Neurospora crassa NCU07826, 40S ribosomal protein S19

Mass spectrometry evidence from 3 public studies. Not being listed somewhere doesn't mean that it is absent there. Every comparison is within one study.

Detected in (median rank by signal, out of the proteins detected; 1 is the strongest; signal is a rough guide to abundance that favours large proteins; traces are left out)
- cultured cells [no. 100 of 3200 (2 studies, 97 to 110)]
- mycelium [no. 200 of 3600 (1 study)]
- conidia [no. 200 of 3600 (1 study)]